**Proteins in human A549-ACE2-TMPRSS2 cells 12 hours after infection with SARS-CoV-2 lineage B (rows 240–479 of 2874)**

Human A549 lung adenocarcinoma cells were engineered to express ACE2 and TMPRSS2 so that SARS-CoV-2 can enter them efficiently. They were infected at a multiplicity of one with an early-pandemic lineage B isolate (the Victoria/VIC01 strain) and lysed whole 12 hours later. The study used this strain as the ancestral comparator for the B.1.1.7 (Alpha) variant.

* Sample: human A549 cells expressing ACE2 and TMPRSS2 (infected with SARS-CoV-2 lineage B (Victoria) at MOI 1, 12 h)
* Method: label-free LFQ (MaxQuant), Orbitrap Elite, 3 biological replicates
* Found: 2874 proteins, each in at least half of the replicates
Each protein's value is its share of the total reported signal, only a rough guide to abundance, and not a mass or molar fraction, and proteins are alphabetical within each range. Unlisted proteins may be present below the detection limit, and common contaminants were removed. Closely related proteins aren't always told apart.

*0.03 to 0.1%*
ACADVL; ACTR3; ADSS2; AGR2; AHSA1; ALYREF; ANP32A; ANP32B; ANXA3; AP2B1; APEX1; APMAP; ASPH; ATP1A1; ATP5PO; ATP6V1A; BTF3; CAD; CALU; CAP1; CAPN1; CAPNS1; CAPZA1; CAPZB; CAST; CAV1; CAVIN1.
CD44; CDK1; CHORDC1; CKAP4; COPA; COPB1; CS; CSNK2A1/CSNK2A3; DARS1; DDX1; DDX17; DDX39B; DHX15; DNAJA1; DSTN; ECE1; EEF1A2; EFHD2; EFTUD2; EGFR; EHD2; EIF1/EIF1B; EIF2S1; EIF3B; EIF3C/EIF3CL; EIF3F; EIF3L.
EIF3M; EIF4A3; EIF4G1; EIF4G2; EIF6; ELAVL1; EPHX1; EPRS1; ETF1; ETFA; EZR; FBL; FEN1; FH; FKBP1A; FSCN1; FUBP1; FUS; GART; GCLC; GCN1; GLS; GMPS; GOT1; GSTO1; H3-3A/H3-4; HADHA.
HDGF; HINT1; HMGCS1; HMOX1; HNRNPA3; HNRNPAB; HNRNPD; HNRNPDL; HNRNPF; HNRNPR; HPRT1; HSD17B10; IARS1; IDH1; ILF2; ILF3; IMMT; IMPDH2; IPO5; JUP; KARS1; KHSRP; KIF5B; KPNA2; KTN1; LARS1; LASP1.
MACROH2A1; MAP4; MARS1; MAT2A; MCM5; MCM7; MGST1; MIF; MISP; MT-CO2; MVP; MYBBP1A; MYL6; MYO1C; NAMPT; NARS1; NONO; NUDT4B/NUDT4; OTUB1; PAICS; PARP1; PDCD6IP; PDLIM1; PFAS; PLIN3; PNP; PON2.
PRDX4; PRDX5; PRKCSH; PRMT1; PRPF8; PSAT1; PSMA5; PSMA6; PSMB1; PSMC2; PSMC3; PSMC4; PSMC5; PSMC6; PSMD1; PSMD13; PSMD2; PSME1; PSME3; PTGES3; QARS1; RAB10; RAB11B/RAB11A; RAB1B/RAB1C; RAB5C; RAB6A/RAB6B; RAB7A.
RAD23B; RANBP1; RARS1; RBBP7; RNH1; RNPEP; RPL10; RPL11; RPL13; RPL13A/RPL13AP3; RPL14; RPL18; RPL21; RPL23A; RPL24; RPL27A; RPL30; RPL38; RPL5; RPL6; RPL9; RPN2; RPS10; RPS11; RPS12; RPS15A; RPS18.
RPS20; RPS28; RPS5; RPS6; RTCB; RUVBL1; RUVBL2; S100A10; SEPTIN2; SERBP1; SERPINH1; SF3B1; SFN; SHMT2; SNRNP200; SNRPD3; SOD1; SQOR; SQSTM1; SSRP1; STAT1; STRAP; SUB1; SUPT16H; TARS1; TBCA; TFRC.
TMPO; TNPO1; TPM4; TPT1; TRAP1; TRIM28; TUBA4A; TUBB3; TXNDC5; U2AF2; UBA2; UQCRC1; UQCRC2; USP5; UTP20; VARS1; VAT1; VDAC3; VPS35; XPO1; YWHAB; YWHAE; YWHAG; YWHAQ.